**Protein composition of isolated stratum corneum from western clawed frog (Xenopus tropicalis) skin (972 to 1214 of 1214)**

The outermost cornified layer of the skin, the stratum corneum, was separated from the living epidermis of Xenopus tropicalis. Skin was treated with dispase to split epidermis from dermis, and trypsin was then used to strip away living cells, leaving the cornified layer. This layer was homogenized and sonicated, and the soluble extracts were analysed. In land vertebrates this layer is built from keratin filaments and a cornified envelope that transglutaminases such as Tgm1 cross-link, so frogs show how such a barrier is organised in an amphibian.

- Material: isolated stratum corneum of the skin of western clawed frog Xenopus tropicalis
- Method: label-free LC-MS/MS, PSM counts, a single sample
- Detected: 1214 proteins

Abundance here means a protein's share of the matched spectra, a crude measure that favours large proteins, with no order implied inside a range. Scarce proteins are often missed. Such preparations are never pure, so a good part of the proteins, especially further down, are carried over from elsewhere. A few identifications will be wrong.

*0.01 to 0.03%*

| Gene | Accession | Protein |
| --- | --- | --- |
| A0A6I8RUW0 | A0A6I8RUW0 | Multifunctional fusion protein |
| A0A803J2G3 | A0A803J2G3 | Cystatin domain-containing protein |
| A0A803J2L5 | A0A803J2L5 | Protein disulfide-isomerase A5 |
| A0A803JHD0 | A0A803JHD0 | ADP-ribosylation factor GTPase-activating protein 3 |
| A0A803JW73 | A0A803JW73 | WAP domain-containing protein |
| A0A803JX05 | A0A803JX05 | RRM domain-containing protein |
| A0A803K8R0 | A0A803K8R0 | Alpha 1,4-glycosyltransferase domain-containing protein |
| A0A803KIJ5 | A0A803KIJ5 | Translation initiation factor eIF2B subunit beta |
| aass | Q5I0C2 | Lysine ketoglutarate reductase |
| abcf1 | A0A6I8QU31 | ATP-binding cassette subfamily F member 1 |
| abi1 | A0A6I8QBF8 | Abl interactor 1 |
| acadm | A0A6I8SAV9 | Medium-chain specific acyl-CoA dehydrogenase, mitochondrial |
| acoxl | F7EFS0 | Acyl-coenzyme A oxidase |
| acp1 | Q6DEU0 | Low molecular weight cytosolic acid phosphatase |
| acsl4 | A0A6I8R8U0 | Acyl-CoA synthetase long-chain family member 4 |
| adar | A0A6I8QG53 | Adenosine deaminase, RNA-specific |
| adpgkl | F7DTI9 | ADP-dependent glucokinase-like |
| afg3l2 | A0JM92 | AFG3-like AAA ATPase 2 |
| ahcyl1 | A0A6I8SLQ3 | Adenosylhomocysteinase |
| aif1l | B5DEX0 | Allograft inflammatory factor 1-like |
| aifm1 | Q28IZ0 | Apoptosis-inducing factor, mitochondria-associated 1 |
| akr1a1 | Q28FD1 | Aldo-keto reductase family 1 member A1 |
| akr1c4 | Q5XGH3 | Rho crystallin |
| aldh9a1 | Q6DJQ3 | Aldehyde dehydrogenase 9 family, member A1 |
| alyref | Q28FB9 | THO complex subunit 4 |
| ankfy1 | A0A6I8PL44 | Ankyrin repeat and FYVE domain containing 1 |
| ankrd22 | A8WH28 | Ankyrin repeat domain 22 |
| ap1g2 | F6XAZ7 | AP-1 complex subunit gamma |
| ap2m1 | Q6P856 | AP-2 complex subunit mu |
| ap3s2 | A0A6I8R572 | Arpin |
| api5 | F6S0Z6 | Apoptosis inhibitor 5 |
| arf6 | Q6P1V0 | ADP-ribosylation factor 6 |
| arfgef1 | A0A6I8S0N4 | ADP ribosylation factor guanine nucleotide exchange factor 1 |
| arhgap17 | A0A6I8SLI4 | Rho GTPase-activating protein 17 |
| arpc5 | A0A6I8RDK6 | Actin related protein 2/3 complex subunit 5 |
| arvcf | A0A6I8RM84 | ARVCF, delta catenin family member |
| atad3a | A0A6I8SCJ1 | ATPase family, AAA domain containing 3A |
| atg7 | A0A803J735 | Autophagy related 7 |
| atp5mg | F6Z1X5 | ATP synthase subunit |
| atp8b1 | Q5BL50 | Phospholipid-transporting ATPase IC |
| b4galt3 | A0A803JMC1 | Beta-1,4-galactosyltransferase 3 |
| bckdha | A0A6I8SIV4 | 2-oxoisovalerate dehydrogenase subunit alpha |
| ccdc90b | Q6DJ87 | Coiled-coil domain-containing protein 90B, mitochondrial |
| cd2ap | B2GU86 | LOC100158527 protein |
| chst9l.1 | A0A6I8SLM2 | Carbohydrate sulfotransferase |
| cldn17.1 | A0A803K687 | Claudin 17 gene 1 |
| clta | Q6P8F6 | Clathrin light chain |
| cnbp | A0A803JPG5 | CCHC-type zinc finger nucleic acid binding protein |
| cope | A8E5W5 | Coatomer subunit epsilon |
| copz1 | Q28HL1 | Coatomer subunit zeta |
| crk | Q6GLF5 | V-crk avian sarcoma virus CT10 oncogene homolog |
| cyp2a6.1 | B1WAQ9 | LOC100145695 protein |
| cyp4f2 | Q28EM4 | Ytochrome P450, family 4, subfamily F, polypeptide 2 |
| dao | A0A6I8RRV2 | D-amino-acid oxidase |
| ddb2 | F7EM08 | DNA damage-binding protein 2 |
| ddx5 | F6VZH2 | DEAD box protein 5 |
| denr | F6UZH9 | Density-regulated protein |
| dhrs11 | Q28GY1 | Dehydrogenase/reductase (SDR family) member 11 |
| ech1 | Q28H32 | Enoyl coenzyme A hydratase 1, peroxisomal |
| eci1 | F7CKL9 | Dodecenoyl-Coenzyme A delta isomerase (3,2 trans-enoyl-Coenzyme A isomerase) |
| ednra | A0A7D9NLR2 | Cytoplasmic polyadenylation element binding protein 2 |
| eea1 | A0A6I8PRV9 | Early endosome antigen 1 |
| eef1e1 | A9JSA9 | Eef1e1 protein |
| efhd1 | Q6P3P0 | EF-hand domain family member D1 |
| eif3k | Q28C65 | Eukaryotic translation initiation factor 3 subunit K |
| eif4e3 | A0A803JWD2 | Eukaryotic translation initiation factor 4E type 3 |
| eif4h | A0A6I8QC46 | Eukaryotic translation initiation factor 4H |
| elob | Q6P7Z2 | Elongin B |
| eloc | Q28H26 | Elongin-C |
| elp6 | A4QNF0 | Complex I-PDSW |
| enpp3 | F7CHX8 | Ectonucleotide pyrophosphatase/phosphodiesterase 3 |
| ephx1 | F7E9M3 | Epoxide hydrolase |
| epn1 | B4F6U1 | Epsin-1 |
| eps15 | F7E467 | Epidermal growth factor receptor pathway substrate 15 |
| eps15l1 | A0A6I8RFA9 | Epidermal growth factor receptor pathway substrate 15-like 1 |
| erh | A0A6I8Q9M9 | Enhancer of rudimentary homolog |
| etfb | Q6P7K1 | Electron transfer flavoprotein subunit beta |
| etfdh | A0A6I8R1S5 | Electron transfer flavoprotein-ubiquinone oxidoreductase |
| f3 | A0A6I8PS78 | Coagulation factor III |
| F7EJE8 | F7EJE8 | Uncharacterized protein |
| faf2 | A9ULP0 | Expressed in T-cells and eosinophils in atopic dermatitis etea |
| fam120c | A0A6I8RBX3 | Family with sequence similarity 120C |
| fam83h | F6QK10 | Protein FAM83H |
| farsa | F6U5Z0 | Phenylalanine--tRNA ligase |
| fech | A0A6I8SZE3 | Ferrochelatase |
| fut6 | A0A6I8PJR0 | Fucosyltransferase 6 |
| gipc2 | F7EF27 | GIPC PDZ domain-containing family member 2 |
| glod5 | A0A6I8Q7S1 | Glyoxalase domain-containing protein 5 |
| glrx3 | A0A6I8QAL8 | Glutaredoxin-3 |
| gna13 | B1H2U7 | Guanine nucleotide binding protein (G protein), alpha 13 |
| gpa33 | A0A6I8Q1J2 | Glycoprotein A33 (transmembrane) |
| grb2 | Q66II3 | Growth factor receptor-bound protein 2 |
| grn | A0A6I8QXR5 | Granulin |
| grsf1 | F6TH79 | G-rich RNA sequence-binding factor 1 |
| gsto2 | Q28I27 | Glutathione-dependent dehydroascorbate reductase |
| heatr1 | F7AI53 | HEAT repeat-containing protein 1 |
| hebp1 | Q6DJ66 | Heme-binding protein 1 |
| hectd1 | A0A6I8PRC4 | HECT-type E3 ubiquitin transferase |
| hint1 | Q28FL4 | Histidine triad nucleotide-binding protein 1 |
| hk1 | A0A6I8SCZ6 | Hexokinase |
| homer2 | A0A803K407 | Homer scaffold protein 2 |
| hpd | A0A6I8RXD8 | 4-hydroxyphenylpyruvate dioxygenase |
| hsd17b13 | F7BWI7 | Hydroxysteroid (17-beta) dehydrogenase 13 |
| hspe1 | Q6DDD2 | 10 kDa heat shock protein, mitochondrial |
| immt | F6X1D9 | MICOS complex subunit MIC60 |
| inf2 | A0A5S6L9Z4 | Inverted formin-2 |
| irf6.2 | F7B9E6 | Interferon regulatory factor 6, gene 2 |
| kpna3 | Q28EX2 | Importin subunit alpha |
| ldha | Q6P7L5 | L-lactate dehydrogenase |
| LOC100125139 | A4QNC8 | LOC100125139 protein |
| LOC100496714 | A0A6I8Q061 | NAD(P)-bd_dom domain-containing protein |
| LOC100497808 | A0A803JPT6 | Cytochrome P450 2H2 |
| LOC116407754 | A0A803JE71 | Xenoxin-1 |
| LOC116412286 | A0A803K538 | Serine protease inhibitor swm-1-like |
| LOC447961 | Q6DES9 | Histone H2A |
| lrrfip1 | A0A6I8QQT6 | Leucine rich repeat (in FLII) interacting protein 1 |
| macroh2a1 | A0A7D9NLW8 | Mitogen-activated protein kinase kinase 6 |
| mars1 | F7C3K9 | Methionine--tRNA ligase |
| mat1a | A9JTV0 | S-adenosylmethionine synthase |
| me3 | A0A6I8RZZ0 | Malic enzyme |
| mfsd5 | F7DFF3 | Hydroxysteroid (17-beta) dehydrogenase 10 |
| MGC75752 | Q6P4N0 | Ferritin |
| mpst | Q6DK76 | Sulfurtransferase |
| mtch2 | Q28I73 | Mitochondrial carrier homolog 2 (C. elegans) |
| mtmr12 | F6YGK1 | Inactive phosphatidylinositol 3-phosphatase 12 |
| myg1 | A0A803JH35 | MYG1 exonuclease |
| myo1e.1 | A0A6I8QHU0 | Myosin IE, gene 1 |
| nampt | A0A6I8QYC2 | Nicotinamide phosphoribosyltransferase |
| nap1l4 | Q0IHT8 | Nucleosome assembly protein 1-like 4 |
| ndufa10 | Q5M8K6 | Complex I-42kD |
| ndufa12 | Q5XGC2 | NADH dehydrogenase [ubiquinone] 1 alpha subcomplex subunit 12 |
| ndufa5 | Q28BN5 | Complex I subunit B13 |
| ndufa8 | A4IHB3 | NADH dehydrogenase [ubiquinone] 1 alpha subcomplex subunit 8 |
| ndufs5 | A0A803KIE9 | Serine/arginine-rich-splicing factor 9 |
| nop58 | Q6P364 | NOP58 ribonucleoprotein |
| noxa1 | F6ZKH5 | NADPH oxidase activator 1 |
| nptn | Q28HZ9 | Neuroplastin |
| nt5c1a | Q6P646 | 5'-nucleotidase, cytosolic IA |
| nudt21 | Q28J89 | Cleavage and polyadenylation specificity factor subunit 5 |
| pafah1b2 | A0A803JRC6 | Platelet-activating factor acetylhydrolase 1b catalytic subunit 2 |
| paics.1 | A0A6I8RKK7 | Phosphoribosylaminoimidazole carboxylase |
| papss1 | Q6DIN0 | 3'-phosphoadenosine-5'-phosphosulfate synthase |
| pcyox1 | A0A803KLA0 | Prenylcysteine oxidase 1 |
| pdhb | A0A6I8QLQ8 | Pyruvate dehydrogenase E1 component subunit beta |
| pdhx | A0A6I8RWC7 | Dihydrolipoamide acetyltransferase component of pyruvate dehydrogenase complex |
| pdlim2 | A0A6I8S7D2 | PDZ and LIM domain 2 (mystique) |
| pecr | A8WGX0 | Pecr protein |
| pfkfb4 | A0A6I8RB05 | 6-phosphofructo-2-kinase |
| pgm1 | Q6NVJ0 | Phosphoglucomutase 1 |
| pgrmc1 | Q6DF17 | Progesterone receptor membrane component 1 |
| pgrmc2 | F6U6B9 | Progesterone receptor membrane component 2 |
| phyhd1 | A9UMT7 | LOC100135401 protein |
| pip4k2c | F7CSF4 | Phosphatidylinositol 5-phosphate 4-kinase type-2 gamma |
| pitpnb.2 | Q05B20 | Phosphatidylinositol transfer protein beta |
| plcd3 | A0A6I8SC51 | Phosphoinositide phospholipase C |
| pmm1 | A8E4X1 | Phosphomannomutase |
| pmpca | A0A6I8R6W5 | Alpha-MPP |
| polr2e | A0A6I8R2A2 | DNA-directed RNA polymerase II subunit E |
| por | A0A6I8R571 | NADPH--cytochrome P450 reductase |
| ppil1 | Q6DFT0 | Peptidyl-prolyl cis-trans isomerase |
| ppp3ca | A0A6I8SQ89 | Serine/threonine-protein phosphatase |
| ppp6r3 | A0A6I8QWR7 | Protein phosphatase 6 regulatory subunit 3 |
| prmt5 | F6WH46 | Protein arginine N-methyltransferase 5 |
| psmb5 | A0A6I8R356 | Proteasome subunit beta |
| psmb7.2 | A0A6I8S730 | Proteasome subunit beta |
| ptbp3 | F7EP64 | Polypyrimidine tract binding protein 3 |
| pura | A0A803KG36 | Purine-rich element-binding protein A |
| rab11fip1 | F6U2Q1 | RAB11 family-interacting protein 1 (class I) |
| rab18 | Q28D30 | RAB18, member RAS oncogene family |
| rab32 | Q5M8K1 | Ras-related protein Rab |
| rab3d | A0A803KJ17 | RAB3D, member RAS oncogene family |
| rab44 | A0A803JKK4 | RAB44, member RAS oncogene family |
| rbm8a | Q28BZ1 | RNA-binding protein 8A |
| rhbg | F7AUR0 | Ammonium transporter Rh type B |
| rnf181 | G1K3A5 | E3 ubiquitin-protein ligase RNF181 |
| rpl11 | A0A803KIJ3 | Ribosomal protein L11 |
| rpl14 | Q28CV5 | 60S ribosomal protein L14 |
| rpl23 | Q5M8X1 | 60S ribosomal protein L23 |
| rpl31 | A0A6I8R5M2 | 60S ribosomal protein L31 |
| rpl35 | B0JZY7 | 60S ribosomal protein L35 |
| rps21 | Q6DDC6 | Small ribosomal subunit protein eS21 |
| rps25 | Q6DET7 | 40S ribosomal protein S25 |
| sap30 | A0A5S6MVR6 | ATP-dependent RNA helicase DDX1 |
| sardh | A0A803JPZ6 | Sarcosine dehydrogenase |
| sccpdh | A0A6I8QG67 | Saccharopine dehydrogenase (putative) |
| scp2 | A0A6I8QCP1 | Acetyl-CoA C-myristoyltransferase |
| sec22b | Q6P7L4 | Vesicle-trafficking protein SEC22b |
| sec24a | A0A6I8R9W2 | SEC24 homolog A, COPII coat complex component |
| sec31a | Q5U4X9 | SEC31 homolog A |
| septin5 | A0A803JGL6 | Septin 5 |
| sf3b1 | A0A6I8QK95 | Splicing factor 3b subunit 1 |
| sgpl1 | A0A6I8QIC5 | Sphingosine-1-phosphate lyase 1 |
| sh3d21 | A0A6I8STS7 | SH3 domain containing 21 |
| sh3kbp1 | F6YKG4 | SH3-domain kinase-binding protein 1 |
| sirt2 | F6U8M9 | Sirtuin 2 |
| slc25a20 | Q6P628 | Carnitine/acylcarnitine translocase |
| sord | Q5M8L5 | Sorbitol dehydrogenase |
| spcs2 | Q5M8Y1 | Signal peptidase complex subunit 2 |
| spint2 | A0A803JRK2 | Serine peptidase inhibitor, Kunitz type, 2 |
| sptlc1 | F7DFP5 | Serine palmitoyltransferase, long chain base subunit 1 |
| srm | A0A6I8PTN9 | Spermidine synthase |
| srsf5 | Q6DK94 | Serine/arginine-rich-splicing factor 5 |
| ssr4 | A0A6I8QPL6 | Signal sequence receptor subunit delta |
| st13 | Q6DIN1 | ST13, Hsp70-interacting protein |
| stat6 | A0A6I8S5X0 | Signal transducer and activator of transcription |
| stim1 | A0A6I8T142 | Stromal interaction molecule 1 |
| stom | A0A803K5Z0 | Stomatin |
| stxbp3 | Q28E93 | Syntaxin binding protein 3 |
| suclg2 | A0A1B8YAJ2 | Succinate--CoA ligase |
| tacc2 | A0A803KFE7 | Transforming, acidic coiled-coil-containing protein 2 |
| tbc1d17 | A0A6I8PRA2 | TBC1 domain family member 17 |
| tbxas1 | B0JZE2 | Thromboxane A synthase 1 |
| timm44 | B1H2R9 | Mitochondrial import inner membrane translocase subunit TIM44 |
| tjp1 | F7AQ54 | Tight junction protein 1 |
| tmed9 | Q5XGA7 | Hypothetical LOC496564 |
| tmem30a | Q6P880 | Cell cycle control protein |
| tmem40 | A0A6I8QP65 | Transmembrane protein 40 |
| tnpo1 | A0A6I8Q9K6 | Transportin 1 |
| tnpo2 | F6VB09 | Transportin 2 |
| tomm40 | A0A803KJF9 | Mitochondrial import receptor subunit TOM40 homolog |
| tomm70 | A0A6I8RA89 | Translocase of outer mitochondrial membrane 70 |
| topaz1 | A0A6I8SNP0 | Testis and ovary specific PAZ domain containing 1 |
| tp53i3 | A0A6I8SAV6 | Tumor protein p53 inducible protein 3 |
| tsg101 | Q6P2Z8 | Tumor susceptibility gene 101 |
| uba5 | A0A6I8R7T3 | UFM1-activating enzyme |
| uba6 | F6X1E9 | Ubiquitin-like modifier-activating enzyme 6 |
| ube2k | A0A803KD48 | Ubiquitin conjugating enzyme E2 K |
| uchl5 | A0A6I8R594 | Ubiquitin carboxyl-terminal hydrolase |
| uevld | A0A5S6LAN6 | Ubiquitin-conjugating enzyme E2 variant 3 |
| ugp2 | A0A6I8RGM9 | UTP--glucose-1-phosphate uridylyltransferase |
| upf1 | A0A6I8T1P3 | UPF1 regulator of nonsense transcripts homolog |
| vapa | Q5M7S5 | Vesicle-associated membrane protein-associated protein A |
| vwc2l | F6YYZ9 | NLR family member X1 |
| XB5761350 | A0A803JCS7 | Cytochrome P450 2B4-like |
| XB5863530 | A0A803KHH0 | 3-ketoacyl-CoA reductase |
| XB5873751 | A9JTQ8 | LOC100127826 protein |
| XENTR_v90026039mg | A0A1B8Y5B4 | Ras-related protein Rab-14 |
| XENTR_v900262953mg | A0A1B8Y4V9 | VWFA domain-containing protein |
| XENTR_v90027194mg | A0A1B8Y3A4 | Dynamin-1-like protein |
| XENTR_v90028426mg | A0A1B8Y0C7 | ER membrane protein complex subunit 1 |
| xpnpep1 | B1WBJ7 | LOC100145796 protein |
| zbtb1 | F7B0D7 | RNA helicase |
| zmpste24 | Q28J55 | CAAX prenyl protease |